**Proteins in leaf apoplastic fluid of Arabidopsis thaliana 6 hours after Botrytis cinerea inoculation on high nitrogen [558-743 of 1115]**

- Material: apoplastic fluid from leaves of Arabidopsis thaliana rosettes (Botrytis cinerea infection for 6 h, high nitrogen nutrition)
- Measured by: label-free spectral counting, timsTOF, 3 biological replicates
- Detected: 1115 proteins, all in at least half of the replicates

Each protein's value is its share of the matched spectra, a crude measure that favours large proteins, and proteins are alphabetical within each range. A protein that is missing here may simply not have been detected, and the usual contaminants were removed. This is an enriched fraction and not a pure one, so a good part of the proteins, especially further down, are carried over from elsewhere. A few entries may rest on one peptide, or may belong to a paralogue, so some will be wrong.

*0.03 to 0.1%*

| gene name | protein |
| --- | --- |
| AED1 | Aspartyl protease AED1 |
| APXT | L-ascorbate peroxidase T, chloroplastic |
| ASD1 | Alpha-L-arabinofuranosidase 1 |
| At1g09640 | Probable elongation factor 1-gamma 1 |
| At1g21680 | DPP6 N-terminal domain-like protein |
| At1g65900 | Plant/protein |
| At2g35010 | Thioredoxin O1, mitochondrial |
| At2g45990 | Ribosomal RNA small subunit methyltransferase G |
| At3g11400 | Eukaryotic translation initiation factor 3 subunit like protein |
| At3g11780 | MD-2-related lipid recognition domain-containing protein / ML domain-containing protein |
| At4g36945 | PI-PLC X domain-containing protein At5g67130 |
| At5g18470 | Bulb-type lectin domain-containing protein |
| At5g53850 | Probable bifunctional methylthioribulose-1-phosphate dehydratase/enolase-phosphatase E1 |
| CHC2 | Clathrin heavy chain 2 |
| CSD1 | Superoxide dismutase [Cu-Zn] 1 |
| FSD1 | Superoxide dismutase [Fe] 1, chloroplastic |
| FXG1 | Alpha-L-fucosidase 3 |
| GRF4 | 14-3-3-like protein GF14 phi |
| IPP1 | Isopentenyl-diphosphate Delta-isomerase I, chloroplastic |
| LIP2 | Octanoyltransferase LIP2, mitochondrial |
| LRX3 | Leucine-rich repeat extensin-like protein 3 |
| LYM1 | LysM domain-containing GPI-anchored protein 1 |
| METK4 | S-adenosylmethionine synthase 4 |
| MTHFR1 | Methylenetetrahydrofolate reductase (NADH) 1 |
| NEET | CDGSH iron-sulfur domain-containing protein NEET |
| PAB1 | Proteasome subunit alpha type-2-A |
| PBA1 | Proteasome subunit beta type-6 |
| PDH2 | Pyruvate dehydrogenase E1 component subunit beta-1, mitochondrial |
| petC | Cytochrome b6-f complex iron-sulfur subunit, chloroplastic |
| PGI1 | Glucose-6-phosphate isomerase 1, chloroplastic |
| PK | Pyridoxal kinase |
| PPD5 | PsbP domain-containing protein 5, chloroplastic |
| PRXIIB | Peroxiredoxin-2B |
| PSAN | Photosystem I reaction center subunit N, chloroplastic |
| PURA | Adenylosuccinate synthetase, chloroplastic |
| RPL5 | Large ribosomal subunit protein uL5c |
| RPL6A | Large ribosomal subunit protein eL6z |
| SBT2.1 | Subtilisin-like protease SBT2.1 |
| SCPL45 | Serine carboxypeptidase-like 45 |
| THFS | Formate--tetrahydrofolate ligase |
| TIF4A-2 | Eukaryotic initiation factor 4A-2 |
| UGD2 | UDP-glucose 6-dehydrogenase 2 |
| XTH25 | Probable xyloglucan endotransglucosylase/hydrolase protein 25 |

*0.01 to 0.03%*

| gene | protein |
| --- | --- |
| ACLB-1 | ATP-citrate synthase beta chain protein 1 |
| ADF1 | Actin-depolymerizing factor 1 |
| ADF2 | Actin-depolymerizing factor 2 |
| AIG2A | Protein AIG2 A |
| AIG2C | Protein AIG2 C |
| AIG2LC | AIG2-like protein C |
| ALDH7B4 | Aldehyde dehydrogenase family 7 member B4 |
| APP2 | Aminopeptidase P2 |
| ARD3 | Acireductone dioxygenase 3 |
| At1g02335 | Germin-like protein subfamily 2 member 2 |
| At1g02360 | Glycoside hydrolase family 19 catalytic domain-containing protein |
| At1g11930 | Pyridoxal phosphate homeostasis protein |
| At1g12570 | At1g12570 |
| At1g14430 | Glyoxal oxidase-related protein |
| At1g23440 | (thale cress) hypothetical protein |
| At1g24360 | 3-oxoacyl-[acyl-carrier-protein] reductase, chloroplastic |
| At1g54290 | Protein translation factor SUI1 homolog 2 |
| At1g54780 | UPF0603 protein At1g54780, chloroplastic |
| At1g55265 | Uncharacterized protein |
| At1g58270 | Expressed protein |
| At1g66100 | Probable thionin-2.4 |
| At1g66180 | Peptidase A1 domain-containing protein |
| At2g19780 | Cell wall hydroxyproline-rich glycoprotein |
| At2g21250 | NAD(P)-linked oxidoreductase superfamily protein |
| At2g25950 | PITH domain protein (DUF1000) |
| At2g26340 | Expressed protein |
| At2g30695 | peptidylprolyl isomerase |
| At2g43590 | Endochitinase At2g43590 |
| At3g05625 | At3g05625 |
| At3g07470 | DUF538 family protein |
| At3g25700 | Eukaryotic aspartyl protease family protein |
| At3g26450 | Major latex protein, putative |
| At3g44620 | acid phosphatase |
| At3g47590 | Alpha/beta-Hydrolases superfamily protein |
| At3g52990 | Pyruvate kinase |
| At3g55410 | 2-oxoglutarate dehydrogenase, E1 subunit-like protein |
| At3g57050 | Cystathionine beta-lyase, chloroplastic |
| At3g59980 | (thale cress) hypothetical protein |
| At4g01897 | At4g01897 |
| At4g02530 | Thylakoid lumenal 16.5 kDa protein, chloroplastic |
| At4g19880 | Uncharacterized protein At4g19880 |
| At4g21620 | (thale cress) hypothetical protein |
| At4g26160 | Thioredoxin-like 2-1, chloroplastic |
| At4g36190 | At4g36190 |
| At4g38220 | N-acyl-aliphatic-L-amino acid amidohydrolase |
| At5g22580 | Stress-response A/B barrel domain-containing protein At5g22580 |
| At5g38980 | At5g38980 |
| At5g43830 | DUF3700 domain-containing protein |
| At5g45950 | GDSL esterase/lipase At5g45950 |
| At5g59670 | Receptor-like protein kinase At5g59670 |
| At5g66550 | Maf-like protein |
| At5g67130 | PI-PLC X domain-containing protein At5g67130 |
| ATTI1 | Defensin-like protein 195 |
| ATTI2 | Defensin-like protein 193 |
| AZI1 | pEARLI1-like lipid transfer protein 1 |
| BGAL3 | Beta-galactosidase 3 |
| BOLA4 | Protein BOLA4, chloroplastic/mitochondrial |
| CAC2 | Biotin carboxylase, chloroplastic |
| CAM7 | Calmodulin-7 |
| CARB | Carbamoyl phosphate synthase arginine-specific large chain, chloroplastic |
| CAT2 | Catalase-2 |
| CBR2 | NADH-cytochrome b5 reductase-like protein |
| CHI1 | Chalcone--flavanone isomerase 1 |
| CHI3 | Probable chalcone--flavanone isomerase 3 |
| COR15B | Protein COLD-REGULATED 15B, chloroplastic |
| CRT3 | Calreticulin-3 |
| CTL1 | Chitinase-like protein 1 |
| CYP18-2 | Peptidyl-prolyl cis-trans isomerase CYP18-2 |
| CYTC-1 | Cytochrome c-1 |
| DEGP2 | Protease Do-like 2, chloroplastic |
| DJ1B | Protein DJ-1 homolog B |
| EXPA1 | Expansin-A1 |
| FBA3 | Fructose-bisphosphate aldolase 3, chloroplastic |
| FBA5 | Fructose-bisphosphate aldolase 5, cytosolic |
| FKBP16-1 | Peptidyl-prolyl cis-trans isomerase FKBP16-1, chloroplastic |
| FLA4 | Fasciclin-like arabinogalactan protein 4 |
| FTSH5 | ATP-dependent zinc metalloprotease FTSH 5, chloroplastic |
| GDI1 | Guanosine nucleotide diphosphate dissociation inhibitor 1 |
| GLP10 | Germin-like protein subfamily 2 member 4 |
| GLTP1 | Glycolipid transfer protein 1 |
| GLY3 | Persulfide dioxygenase ETHE1 homolog, mitochondrial |
| GRF10 | 14-3-3-like protein GF14 epsilon |
| GRF6 | 14-3-3-like protein G-BOX factor 14 lambda |
| GRF8 | 14-3-3-like protein G-BOX factor 14 kappa |
| GRF9 | 14-3-3-like protein GF14 mu |
| GRXS16 | Bifunctional monothiol glutaredoxin-S16, chloroplastic |
| GSA2 | Glutamate-1-semialdehyde 2,1-aminomutase 2, chloroplastic |
| GSH1 | Glutamate--cysteine ligase, chloroplastic |
| GSTF9 | Glutathione S-transferase F9 |
| GSTL2 | Glutathione S-transferase L2, chloroplastic |
| GSTU20 | Glutathione S-transferase U20 |
| HISN8 | Histidinol dehydrogenase, chloroplastic |
| HS1 | Stress-response A/B barrel domain-containing protein HS1 |
| HSP70-1 | Heat shock 70 kDa protein 1 |
| HSP70-3 | Heat shock 70 kDa protein 3 |
| HSP90-5 | Heat shock protein 90-5, chloroplastic |
| IF3-4 | Translation initiation factor IF3-4, chloroplastic |
| KEA1 | K(+) efflux antiporter 1, chloroplastic |
| LIP4 | GDSL esterase/lipase LIP-4 |
| LRX5 | Leucine-rich repeat extensin-like protein 5 |
| LTP2 | Non-specific lipid-transfer protein 2 |
| LTPG1 | Non-specific lipid transfer protein GPI-anchored 1 |
| MS2 | 5-methyltetrahydropteroyltriglutamate--homocysteine methyltransferase 2 |
| NMT2 | Phosphoethanolamine N-methyltransferase 2 |
| NTF2B | Nuclear transport factor 2B |
| OPR1 | 12-oxophytodienoate reductase 1 |
| PAC1 | Proteasome subunit alpha type-4-A |
| PAD1 | Proteasome subunit alpha type-7-A |
| PAP18 | Purple acid phosphatase 18 |
| PDF1B | Peptide deformylase 1B, chloroplastic/mitochondrial |
| PDIL1-4 | Protein disulfide isomerase-like 1-4 |
| PDLP2 | Plasmodesmata-located protein 2 |
| PGIC | Glucose-6-phosphate isomerase, cytosolic |
| PGM2 | Probable 2,3-bisphosphoglycerate-independent phosphoglycerate mutase 2 |
| PLAT2 | PLAT domain-containing protein 2 |
| PMM | Phosphomannomutase |
| PNSL1 | Photosynthetic NDH subunit of lumenal location 1, chloroplastic |
| POP2 | Gamma-aminobutyrate transaminase POP2, mitochondrial |
| PPC3-1.2 | Probable protein phosphatase 2C 20 |
| PPD3 | PsbP domain-containing protein 3, chloroplastic |
| psaC | Photosystem I iron-sulfur center |
| PSBO2 | Oxygen-evolving enhancer protein 1-2, chloroplastic |
| RCA | Ribulose bisphosphate carboxylase/oxygenase activase, chloroplastic |
| RCCR | Red chlorophyll catabolite reductase, chloroplastic |
| RPE | Ribulose-5-phosphate-3-epimerase, chloroplastic |
| RPL12A | Large ribosomal subunit protein bL12cz |
| SBT1.5 | Subtilisin-like protease SBT1.5 |
| SBT4.11 | Subtilisin-like protease SBT4.11 |
| SCPL48 | Serine carboxypeptidase-like 48 |
| SPDSYN2 | Spermidine synthase 2 |
| SRC2 | Protein SRC2 homolog |
| SS1 | Starch synthase 1, chloroplastic/amyloplastic |
| TIR | Toll/interleukin-1 receptor-like protein |
| TPP2 | Tripeptidyl-peptidase 2 |
| TRX4 | Thioredoxin H4 |
| TTM3 | Triphosphate tunnel metalloenzyme 3 |
| UEV1C | Ubiquitin-conjugating enzyme E2 variant 1C |
| UEV1D | Ubiquitin-conjugating enzyme E2 variant 1D |
| UROS | Uroporphyrinogen-III synthase, chloroplastic |
| VLN2 | Villin-2 |
| VLN3 | Villin-3 |
| WIN1 | Acetylornithine aminotransferase, chloroplastic/mitochondrial |
| YchF1 | Obg-like ATPase 1 |